**Mus musculus Tespa1 Protein TESPA1**

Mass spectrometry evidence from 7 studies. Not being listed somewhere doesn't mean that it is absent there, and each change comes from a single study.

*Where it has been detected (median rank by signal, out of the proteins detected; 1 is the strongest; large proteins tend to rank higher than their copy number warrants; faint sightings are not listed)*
* CD8+ T cells | no. 3700 of 6700 (3 studies, 1900 to 4400)
* B cells | no. 4300 of 7000 (2 studies, 4200 to 4400)

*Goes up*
* Myc knockout vs control — splenic follicular B cells from mice, sorted and activated in culture with anti-IgM and IL-4 for 24 h — 1.5-fold (n=3)
* IL-4 and IL-33 vs untreated — cultured primary mouse mast cells — 1.9-fold (n=4)

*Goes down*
* activated vs naive — primary B cells from mouse lymph nodes — 3.1-fold (n=3)
* LPS and IL-4 (24 h) vs naive — CD19+ B cells sorted from lymph nodes of adult C57BL/6 mice — 2.8-fold (n=3)
* TLR9 ligand added vs none, in wild-type B cells stimulated with anti-IgM and anti-CD40 — splenic CD23+ B cells from mice, purified and stimulated in vitro — 1.8-fold (n=4)
* TLR9 ligand added vs none, in Rock1 knockout B cells stimulated with anti-IgM and anti-CD40 — splenic CD23+ B cells from mice, purified and stimulated in vitro — 1.6-fold (n=4)
* anti-CD40 (40 h) vs naive — B cells purified from lymph nodes of adult C57BL/6 mice — 4.7-fold (n=3)
* anti-CD40 + IL-4 (40 h) vs naive — B cells purified from lymph nodes of adult C57BL/6 mice — quantified only in naive (n=3)
* anti-IgM (40 h) vs naive — B cells purified from lymph nodes of adult C57BL/6 mice — 6-fold (n=3)
* anti-IgM + anti-CD40 (40 h) vs naive — B cells purified from lymph nodes of adult C57BL/6 mice — quantified only in naive (n=3)
* anti-IgM + IL-4 (40 h) vs naive — B cells purified from lymph nodes of adult C57BL/6 mice — 18-fold (n=3)
* Compound 27 Elovl1 inhibitor (5 days) vs vehicle — cytoplasmic fraction of bone marrow cells from INR leukemic mice co-cultured with bone marrow endothelial cells — 1.8-fold (n=3)
* Compound 27 Elovl1 inhibitor (7 days) vs vehicle — membrane fraction of bone marrow cells from INR leukemic mice co-cultured with bone marrow endothelial cells — 2.6-fold (n=3)
* CD3/CD28 stimulation for 48 h vs not stimulated, Foxk1 knockout — CD8+ T cells from wild-type mice — 2-fold (n=4)